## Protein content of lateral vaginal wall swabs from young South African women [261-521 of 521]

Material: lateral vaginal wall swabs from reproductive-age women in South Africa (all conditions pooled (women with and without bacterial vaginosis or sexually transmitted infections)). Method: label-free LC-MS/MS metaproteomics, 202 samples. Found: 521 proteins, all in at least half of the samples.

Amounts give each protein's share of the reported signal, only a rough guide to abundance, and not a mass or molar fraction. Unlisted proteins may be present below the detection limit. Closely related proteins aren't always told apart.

PSMB3 (Proteasome subunit beta type-3): 170 ppm, detected in 168 of 202; PDLIM5 (PDZ and LIM domain protein 5): 170 ppm, detected in 176 of 202; B4E1I8 (cDNA FLJ54228. highly similar to Leucine-rich alpha-2-glycoprotein): 170 ppm, detected in 181 of 202; PCBP1 (Poly(rC)-binding protein 1): 160 ppm, detected in 192 of 202; C6orf132 (Uncharacterized protein C6orf132): 160 ppm, detected in 161 of 202; B4E2G8 (cDNA FLJ54047. highly similar to Alpha-1 catenin (Cadherin-associated protein)): 160 ppm, detected in 195 of 202; PLEC (Plectin): 160 ppm, detected in 195 of 202; S6BGD6 (IgG L chain): 160 ppm, detected in 147 of 202; GPX3 (Glutathione peroxidase): 160 ppm, detected in 180 of 202; CEACAM7 (Cell adhesion molecule CEACAM7): 160 ppm, detected in 184 of 202; APEH (N-acylaminoacyl-peptide hydrolase. isoform CRA_b): 160 ppm, detected in 168 of 202; ARHGDIA (Rho GDP-dissociation inhibitor 1): 160 ppm, detected in 148 of 202.
TKT (Transketolase): 150 ppm, detected in 198 of 202; ASAH1 (Acid ceramidase): 150 ppm, detected in 198 of 202; B3KWJ0 (cDNA FLJ43147 fis. clone CTONG3008639. highly similar to Absent in melanoma 1 protein): 150 ppm, detected in 176 of 202; FDPS (Farnesyl pyrophosphate synthase): 150 ppm, detected in 176 of 202; PRDX3 (Thioredoxin-dependent peroxide reductase, mitochondrial): 150 ppm, detected in 171 of 202; BANF1 (Barrier to autointegration factor 1. isoform CRA_a): 150 ppm, detected in 186 of 202; TRIM29 (Tripartite motif-containing protein 29): 150 ppm, detected in 153 of 202; A8KA83 (cDNA FLJ78586. highly similar to Homo sapiens VAMP (vesicle-associated membrane protein)-associated protein A. 33kDa (VAPA). mRNA): 150 ppm, detected in 197 of 202; KLK10 (Kallikrein-10): 150 ppm, detected in 195 of 202; MAP4 (Microtubule-associated protein 4): 140 ppm, detected in 177 of 202; ENDOU (Uridylate-specific endoribonuclease): 140 ppm, detected in 174 of 202; EIF6 (Eukaryotic translation initiation factor 6): 140 ppm, detected in 164 of 202.
NHERF1 (Na(+)/H(+) exchange regulatory cofactor NHE-RF1): 140 ppm, detected in 192 of 202; RPSA (40S ribosomal protein SA): 140 ppm, detected in 158 of 202; TPD52 (Tumor protein D52): 140 ppm, detected in 186 of 202; H1-5 (Histone H1.5): 140 ppm, detected in 183 of 202; ARHGDIB (Rho GDP dissociation inhibitor (GDI) beta. isoform CRA_a): 140 ppm, detected in 160 of 202; MANF (Mesencephalic astrocyte-derived neurotrophic factor): 140 ppm, detected in 169 of 202; PSMB1 (Proteasome subunit beta type-1): 130 ppm, detected in 149 of 202; PSMB4 (Proteasome subunit beta type-4): 130 ppm, detected in 158 of 202; PSME1 (Proteasome activator complex subunit 1): 130 ppm, detected in 144 of 202; RAB14 (Ras-related protein Rab-14): 130 ppm, detected in 180 of 202; YBX3 (Y-box-binding protein 3): 130 ppm, detected in 176 of 202; rpsA (30S ribosomal protein S1) from Lactobacillus iners: 130 ppm, detected in 134 of 202.
HEL-S-163pA (Epididymis secretory sperm binding protein Li 163pA): 130 ppm, detected in 167 of 202; ptsH (Phosphocarrier. HPr family) from Lactobacillus iners: 130 ppm, detected in 119 of 202; CARHSP1 (Calcium-regulated heat-stable protein 1): 130 ppm, detected in 143 of 202; B4DVY2 (cDNA FLJ54184. highly similar to Tropomyosin alpha-4 chain): 130 ppm, detected in 189 of 202; TYMP (Thymidine phosphorylase): 130 ppm, detected in 155 of 202; Q9UL90 (Myosin-reactive immunoglobulin heavy chain variable region): 120 ppm, detected in 198 of 202; LMO7 (LIM domain only protein 7): 120 ppm, detected in 144 of 202; PGAM1 (Phosphoglycerate mutase 1): 120 ppm, detected in 147 of 202; PKP1 (Plakophilin-1): 120 ppm, detected in 182 of 202; S100A16 (Protein S100-A16): 120 ppm, detected in 184 of 202; PSMB6 (Proteasome subunit beta type-6): 120 ppm, detected in 136 of 202; B4E1Z4 (cDNA FLJ55673. highly similar to Complement factor B (EC 3.4.21.47)): 120 ppm, detected in 165 of 202.
AKR1B10 (Aldo-keto reductase family 1 member B10): 120 ppm, detected in 167 of 202; HMGB1 (High mobility group protein B1): 120 ppm, detected in 153 of 202; IMPA1 (Inositol monophosphatase 1): 110 ppm, detected in 179 of 202; PGM2 (Phosphopentomutase): 110 ppm, detected in 168 of 202; TMEM40 (Transmembrane protein 40): 110 ppm, detected in 163 of 202; ALDH9A1 (4-trimethylaminobutyraldehyde dehydrogenase): 110 ppm, detected in 172 of 202; PRSS8 (Prostasin): 110 ppm, detected in 151 of 202; ECH1 (Delta(3,5)-Delta(2,4)-dienoyl-CoA isomerase, mitochondrial): 110 ppm, detected in 181 of 202; gpmA_4 (2.3-bisphosphoglycerate-dependent phosphoglycerate mutase) from Chlamydia trachomatis: 110 ppm, detected in 101 of 202; rplF (50S ribosomal protein L6) from Lactobacillus iners: 110 ppm, detected in 118 of 202; SRSF3 (Serine/arginine-rich-splicing factor 3): 110 ppm, detected in 170 of 202; IGHG4 (Immunoglobulin heavy constant gamma 4): 110 ppm, detected in 114 of 202.
KNG1 (Kininogen-1): 110 ppm, detected in 154 of 202; PRDX5 (Peroxiredoxin-5, mitochondrial): 110 ppm, detected in 165 of 202; MMP8 (Neutrophil collagenase): 110 ppm, detected in 164 of 202; TBCA (Tubulin-specific chaperone A): 110 ppm, detected in 179 of 202; rplA (50S ribosomal protein L1) from Lactobacillus iners: 100 ppm, detected in 112 of 202; TJP1 (Tight junction protein 1): 100 ppm, detected in 174 of 202; A8K8G0 (cDNA FLJ75113): 100 ppm, detected in 172 of 202; ACP3 (Prostatic acid phosphatase): 100 ppm, detected in 122 of 202; SH3BGRL2 (SH3 domain-binding glutamic acid-rich-like protein 2): 100 ppm, detected in 187 of 202; Q9Y5B2 (Junction adhesion molecule): 100 ppm, detected in 137 of 202; TPD52L2 (Tumor protein D54): 99 ppm, detected in 171 of 202; HMPREF9216_0687 (Ferritin-like protein) from Lactobacillus iners: 99 ppm, detected in 102 of 202.
PTMA (Prothymosin alpha): 98 ppm, detected in 153 of 202; groL (60 kDa chaperonin) from Lactobacillus iners: 98 ppm, detected in 153 of 202; S100P (Protein S100-P): 98 ppm, detected in 115 of 202; KRT78 (Keratin, type II cytoskeletal 78): 97 ppm, detected in 113 of 202; A0A125QYY4 (GCT-A7 heavy chain variable region): 97 ppm, detected in 185 of 202; B4E1B3 (cDNA FLJ53950. highly similar to Angiotensinogen): 97 ppm, detected in 181 of 202; IDH1 (Isocitrate dehydrogenase 1): 96 ppm, detected in 144 of 202; DLST (Dihydrolipoyllysine-residue succinyltransferase component of 2-oxoglutarate dehydrogenase complex, mitochondrial): 96 ppm, detected in 175 of 202; NACA (Nascent polypeptide-associated complex subunit alpha): 96 ppm, detected in 171 of 202; TMOD3 (Tropomodulin-3): 95 ppm, detected in 149 of 202; YWHAE (14-3-3 protein epsilon): 94 ppm, detected in 158 of 202; RAB6A (Ras-related protein Rab-6A): 93 ppm, detected in 167 of 202.
A8K651 (cDNA FLJ75700. highly similar to Homo sapiens complement component 1. q subcomponent binding protein (C1QBP). nuclear gene encoding mitochondrial protein. mRNA): 93 ppm, detected in 140 of 202; xfp_3 (Probable phosphoketolase) from Chlamydia trachomatis: 93 ppm, detected in 104 of 202; GPI (Glucose-6-phosphate isomerase): 93 ppm, detected in 130 of 202; B4DMA2 (cDNA FLJ54023. highly similar to Heat shock protein HSP 90-beta): 92 ppm, detected in 161 of 202; A0A1U9X8Y4 (Chloride intracellular channel protein): 91 ppm, detected in 115 of 202; LGALS7 (Galectin-7): 90 ppm, detected in 143 of 202; rpsH (30S ribosomal protein S8) from Lactobacillus iners: 90 ppm, detected in 126 of 202; NSFL1C (NSFL1 cofactor p47): 89 ppm, detected in 173 of 202; PSMA4 (Proteasome subunit alpha type): 89 ppm, detected in 127 of 202; MVP (Major vault protein isoform C): 88 ppm, detected in 158 of 202; PAICS (Multifunctional protein ADE2): 87 ppm, detected in 163 of 202; GLTP (Glycolipid transfer protein): 87 ppm, detected in 137 of 202.
B7Z3I9 (Delta-aminolevulinic acid dehydratase): 87 ppm, detected in 174 of 202; SPINT1 (Kunitz-type protease inhibitor 1): 86 ppm, detected in 166 of 202; MUC4 (Mucin-4): 86 ppm, detected in 135 of 202; TST (Thiosulfate sulfurtransferase): 85 ppm, detected in 125 of 202; EIF5A (Eukaryotic translation initiation factor 5A): 85 ppm, detected in 157 of 202; rpsF (30S ribosomal protein S6) from Lactobacillus iners: 84 ppm, detected in 113 of 202; ARPC2 (Arp2/3 complex 34 kDa subunit): 83 ppm, detected in 142 of 202; RAD23B (cDNA. FLJ79088. highly similar to UV excision repair protein RAD23 homolog B): 82 ppm, detected in 133 of 202; PSMA3 (Proteasome subunit alpha type-3): 82 ppm, detected in 147 of 202; ORM2 (Alpha-1-acid glycoprotein 2): 81 ppm, detected in 172 of 202; CEACAM6 (Cell adhesion molecule CEACAM6): 81 ppm, detected in 132 of 202; MDH1 (Malate dehydrogenase, cytoplasmic): 81 ppm, detected in 151 of 202.
UGP2 (UTP--glucose-1-phosphate uridylyltransferase): 78 ppm, detected in 155 of 202; PPA2 (Inorganic pyrophosphatase 2, mitochondrial): 78 ppm, detected in 143 of 202; VAT1 (Synaptic vesicle membrane protein VAT-1 homolog): 76 ppm, detected in 160 of 202; V1-22 (V1-22 protein): 76 ppm, detected in 176 of 202; PDIA4 (Protein disulfide-isomerase A4): 75 ppm, detected in 146 of 202; LHPP (Phospholysine phosphohistidine inorganic pyrophosphate phosphatase): 75 ppm, detected in 158 of 202; KRT16 (Keratin, type I cytoskeletal 16): 74 ppm, detected in 135 of 202; CAPNS2 (Calpain small subunit 2): 74 ppm, detected in 145 of 202; RRBP1 (Ribosome-binding protein 1): 73 ppm, detected in 169 of 202; PDLIM1 (PDZ and LIM domain protein 1): 73 ppm, detected in 144 of 202; NAPRT (Nicotinate phosphoribosyltransferase): 73 ppm, detected in 151 of 202; ptsH (Putative Phosphotransferase system.phosphocarrier protein) from Chlamydia trachomatis: 73 ppm, detected in 152 of 202.
UFM1 (Ubiquitin-fold modifier 1): 73 ppm, detected in 138 of 202; DBNL (Drebrin-like protein): 72 ppm, detected in 133 of 202; G6PD (Glucose-6-phosphate 1-dehydrogenase): 72 ppm, detected in 136 of 202; groS (10 kDa chaperonin) from Lactobacillus iners: 72 ppm, detected in 113 of 202; pgmB (Beta-phosphoglucomutase) from Lactobacillus iners: 71 ppm, detected in 115 of 202; NQO2 (Ribosyldihydronicotinamide dehydrogenase [quinone]): 71 ppm, detected in 142 of 202; EFHD2 (EF-hand domain family. member D2. isoform CRA_a): 71 ppm, detected in 165 of 202; FUBP1 (cDNA FLJ59240. highly similar to Far upstream element-binding protein 1): 71 ppm, detected in 158 of 202; KRT14 (Keratin, type I cytoskeletal 14): 70 ppm, detected in 128 of 202; DNAJB1 (DNAJB1 protein): 69 ppm, detected in 165 of 202; A8K5T0 (cDNA FLJ75416. highly similar to Homo sapiens complement factor H (CFH). mRNA): 69 ppm, detected in 167 of 202; SERPINF2 (Alpha-2-antiplasmin): 68 ppm, detected in 170 of 202.
MPST (3-mercaptopyruvate sulfurtransferase): 68 ppm, detected in 138 of 202; ENSA (Alpha-endosulfine): 66 ppm, detected in 111 of 202; YWHAB (14-3-3 protein beta/alpha): 66 ppm, detected in 144 of 202; PADI1 (Protein-arginine deiminase type-1): 65 ppm, detected in 132 of 202; GM2A (Ganglioside GM2 activator): 65 ppm, detected in 144 of 202; TCN1 (Transcobalamin-1): 64 ppm, detected in 150 of 202; ATP5F1A (ATP synthase F(1) complex subunit alpha, mitochondrial): 64 ppm, detected in 141 of 202; ARPC4 (Actin-related protein 2/3 complex subunit 4): 63 ppm, detected in 165 of 202; SPTAN1 (Spectrin alpha chain, non-erythrocytic 1): 63 ppm, detected in 186 of 202; ECI1 (Enoyl-CoA delta isomerase 1, mitochondrial): 63 ppm, detected in 148 of 202; Q96SA9 (Anti-streptococcal/anti-myosin immunoglobulin kappa light chain variable region): 62 ppm, detected in 152 of 202; PSMB5 (Proteasome subunit beta type-5): 62 ppm, detected in 143 of 202.
PDIA6 (Protein disulfide-isomerase A6): 62 ppm, detected in 135 of 202; B4DT77 (Annexin): 61 ppm, detected in 148 of 202; ELANE (Neutrophil elastase): 61 ppm, detected in 131 of 202; B7Z4V2 (cDNA FLJ51907. highly similar to Stress-70 protein. mitochondrial): 61 ppm, detected in 140 of 202; RAB11B/RAB11A (Ras-related protein Rab-11B): 60 ppm, detected in 139 of 202; TMPO (Lamina-associated polypeptide 2, isoforms beta/gamma): 60 ppm, detected in 145 of 202; SERPINB9 (Serpin B9): 60 ppm, detected in 171 of 202; CAB39 (Calcium binding protein 39. isoform CRA_a) from Neocallimastix californiae: 60 ppm, detected in 179 of 202; HPRT1 (Hypoxanthine-guanine phosphoribosyltransferase): 59 ppm, detected in 143 of 202; rplK (50S ribosomal protein L11) from Lactobacillus iners: 59 ppm, detected in 119 of 202; VSIG10L (V-set and immunoglobulin domain-containing protein 10-like): 58 ppm, detected in 150 of 202; hCG_1773630 (HCG1773630): 57 ppm, detected in 110 of 202.
ACTR3 (Actin-related protein 3): 57 ppm, detected in 119 of 202; UBE2L3 (Ubiquitin-conjugating enzyme E2 L3): 56 ppm, detected in 114 of 202; tsf_1 (Elongation factor Ts) from Chlamydia trachomatis: 55 ppm, detected in 101 of 202; B2R7Z6 (BPI fold-containing family B member 1): 54 ppm, detected in 141 of 202; ACTN1 (Alpha-actinin-1): 54 ppm, detected in 104 of 202; ITIH4 (Inter-alpha-trypsin inhibitor heavy chain H4): 54 ppm, detected in 148 of 202; SELENBP1 (Methanethiol oxidase): 53 ppm, detected in 186 of 202; FN1 (Fibronectin): 53 ppm, detected in 141 of 202; ST13 (Hsc70-interacting protein): 52 ppm, detected in 148 of 202; AFM (Afamin): 52 ppm, detected in 153 of 202; SERBP1 (SERPINE1 mRNA-binding protein 1): 52 ppm, detected in 145 of 202; TACC2 (Transforming acidic coiled-coil-containing protein 2): 52 ppm, detected in 142 of 202.
RNH1 (Ribonuclease/angiogenin inhibitor 1. isoform CRA_a): 52 ppm, detected in 140 of 202; CTSH (Pro-cathepsin H): 52 ppm, detected in 148 of 202; PSPH (Phosphoserine phosphatase): 51 ppm, detected in 156 of 202; ARPC5 (Actin-related protein 2/3 complex subunit 5): 51 ppm, detected in 131 of 202; sctN_2 (ATP synthase subunit alpha) from Chlamydia trachomatis: 51 ppm, detected in 122 of 202; MYL12A (Myosin regulatory light chain 12A): 51 ppm, detected in 123 of 202; BASP1 (Brain acid soluble protein 1): 51 ppm, detected in 138 of 202; NEDD8 (Ubiquitin-like protein NEDD8): 51 ppm, detected in 148 of 202; TMPRSS11B (Transmembrane protease serine 11B): 49 ppm, detected in 122 of 202; B3KV49 (cDNA FLJ16128 fis. clone BRACE2038269. moderately similar to Bombyx mori cytosolic juvenile hormone binding protein 36 kDa subunit (cJHBP) mRNA): 48 ppm, detected in 143 of 202; VASN (Vasorin): 47 ppm, detected in 144 of 202; GSS (Glutathione synthetase): 46 ppm, detected in 136 of 202.
NPM1 (Nucleophosmin): 46 ppm, detected in 126 of 202; CCT8 (CCT8 protein): 46 ppm, detected in 131 of 202; Q8TA90 (Similar to Elongation factor 2b): 46 ppm, detected in 135 of 202; HEL-S-107 (Endoplasmic reticulum resident protein 29): 46 ppm, detected in 139 of 202; NDRG1 (Protein NDRG1): 45 ppm, detected in 113 of 202; PDAP1 (28 kDa heat- and acid-stable phosphoprotein): 45 ppm, detected in 132 of 202; RPL12 (Large ribosomal subunit protein uL11): 45 ppm, detected in 153 of 202; HMPREF0889_1086 (Cold-shock DNA-binding domain protein) from Megasphaera lornae: 44 ppm, detected in 124 of 202; NME1 (Nucleoside diphosphate kinase A): 44 ppm, detected in 108 of 202; TXNL1 (Thioredoxin-like protein 1): 43 ppm, detected in 148 of 202; CLEC3B (Tetranectin): 43 ppm, detected in 140 of 202; NAXE (NAD(P)H-hydrate epimerase): 43 ppm, detected in 130 of 202.
SBDS (Ribosome maturation protein SBDS): 43 ppm, detected in 119 of 202; B4DW81 (cDNA FLJ58863. highly similar to Protein NipSnap3A): 42 ppm, detected in 140 of 202; TLN1 (Talin-1): 42 ppm, detected in 155 of 202; SOD2 (Superoxide dismutase [Mn], mitochondrial): 42 ppm, detected in 103 of 202; M413DRAFT_330524 (non-chaperonin molecular chaperone ATPase) from Hebeloma cylindrosporum: 42 ppm, detected in 126 of 202; SCP2 (Sterol carrier protein 2): 41 ppm, detected in 131 of 202; CD109 (CD109 antigen): 40 ppm, detected in 129 of 202; AFDN (Afadin): 40 ppm, detected in 130 of 202; OLFM4 (Olfactomedin-4): 39 ppm, detected in 108 of 202; PSMB8 (Proteasome subunit beta type-8): 39 ppm, detected in 110 of 202; TNKS1BP1 (182 kDa tankyrase-1-binding protein): 39 ppm, detected in 107 of 202; CHMP4B (Charged multivesicular body protein 4b): 39 ppm, detected in 119 of 202.
B2R717 (cDNA. FLJ93235. highly similar to Homo sapiens cathepsin L2 (CTSL2). mRNA): 38 ppm, detected in 106 of 202; atpD (ATP synthase subunit beta) from Lactobacillus iners: 38 ppm, detected in 103 of 202; CMPK1 (UMP-CMP kinase): 38 ppm, detected in 129 of 202; STX7 (Syntaxin-7): 37 ppm, detected in 117 of 202; GAA (Lysosomal alpha-glucosidase): 37 ppm, detected in 127 of 202; KHSRP (Far upstream element-binding protein 2): 37 ppm, detected in 126 of 202; CRYAB (Alpha-crystallin B chain): 37 ppm, detected in 113 of 202; glmM (Phosphoglucosamine mutase) from Lactobacillus iners: 37 ppm, detected in 104 of 202; GYG1 (Glycogenin 1. isoform CRA_e): 36 ppm, detected in 130 of 202; EEF1B2 (Eukaryotic translation elongation factor 1 beta 2. isoform CRA_a): 36 ppm, detected in 104 of 202; gatB (Aspartyl/glutamyl-tRNA(Asn/Gln) amidotransferase subunit B) from Lactobacillus iners: 35 ppm, detected in 111 of 202; LRRC20 (Leucine-rich repeat-containing protein 20): 34 ppm, detected in 146 of 202.
purA (Adenylosuccinate synthetase) from Lactobacillus iners: 34 ppm, detected in 112 of 202; HNRNPC (Heterogeneous nuclear ribonucleoproteins C1/C2): 34 ppm, detected in 126 of 202; RAB1A (Ras-related protein Rab-1A): 33 ppm, detected in 111 of 202; V1-17 (V1-17 protein): 32 ppm, detected in 104 of 202; HN1 (Jupiter microtubule-associated homolog 1): 32 ppm, detected in 105 of 202; EPS8L1 (Epidermal growth factor receptor kinase substrate 8-like protein 1): 31 ppm, detected in 106 of 202; LMNB1 (Lamin-B1): 31 ppm, detected in 107 of 202; TMPRSS11A (Transmembrane protease serine 11A): 30 ppm, detected in 111 of 202; HEL-S-304 (6-phosphogluconolactonase. isoform CRA_b): 30 ppm, detected in 118 of 202; DDT (D-dopachrome decarboxylase): 28 ppm, detected in 106 of 202; DPP7 (Dipeptidyl peptidase 2): 28 ppm, detected in 129 of 202; KLK12 (Kallikrein-12): 28 ppm, detected in 102 of 202.
AK2 (Adenylate kinase 2, mitochondrial): 28 ppm, detected in 114 of 202; PRDX4 (Peroxiredoxin-4): 26 ppm, detected in 136 of 202; CPA4 (Carboxypeptidase A4): 25 ppm, detected in 102 of 202; LRRC59 (Leucine-rich repeat-containing protein 59): 25 ppm, detected in 124 of 202; EPS8L2 (Epidermal growth factor receptor kinase substrate 8-like protein 2): 25 ppm, detected in 117 of 202; PYCARD (Apoptosis-associated speck-like protein containing a CARD): 25 ppm, detected in 133 of 202; CLIP1 (CAP-Gly domain-containing linker protein 1): 25 ppm, detected in 109 of 202; DMKN (Dermokine): 25 ppm, detected in 115 of 202; CUTA (Protein CutA): 24 ppm, detected in 107 of 202; FAH (Fumarylacetoacetase): 23 ppm, detected in 115 of 202; SYNCRIP (SYNCRIP protein): 23 ppm, detected in 107 of 202; CANX (Calnexin): 23 ppm, detected in 113 of 202.
Q9HCC1 (Single chain Fv): 22 ppm, detected in 127 of 202; ITIH2 (Inter-alpha-trypsin inhibitor heavy chain H2): 22 ppm, detected in 105 of 202; PTGR1 (Prostaglandin reductase 1): 20 ppm, detected in 120 of 202; EEF1G (EEF1G protein): 19 ppm, detected in 105 of 202; S100A13 (Protein S100-A13): 19 ppm, detected in 102 of 202; B4DJQ8 (cDNA FLJ55694. highly similar to Dipeptidyl-peptidase 1 (EC 3.4.14.1)): 19 ppm, detected in 113 of 202; CLU (Clusterin): 19 ppm, detected in 117 of 202; NT5C2 (Cytosolic purine 5'-nucleotidase): 19 ppm, detected in 108 of 202; A2IPI6 (HRV Fab 027-VL): 18 ppm, detected in 109 of 202; RNASET2 (Ribonuclease T2): 18 ppm, detected in 120 of 202; KRT9 (Keratin, type I cytoskeletal 9): 18 ppm, detected in 111 of 202; NUCB2 (Nucleobindin-2): 18 ppm, detected in 107 of 202.
HEL-S-10 (Epididymis secretory protein Li 10): 17 ppm, detected in 103 of 202; SARS (SARS protein): 16 ppm, detected in 102 of 202; RIDA (2-iminobutanoate/2-iminopropanoate deaminase): 14 ppm, detected in 103 of 202; PSMB9 (Proteasome subunit beta type): 14 ppm, detected in 102 of 202; AIF1L (Allograft inflammatory factor 1-like): 12 ppm, detected in 110 of 202; C4A (Complement C4-A): 9.1 ppm, detected in 128 of 202; B4DUV1 (Fibulin-1): 7.1 ppm, detected in 106 of 202; PIP (Prolactin-inducible protein): 7 ppm, detected in 120 of 202; B4DPC7 (cDNA FLJ55124. highly similar to Plasma serine protease inhibitor): 6 ppm, detected in 105 of 202.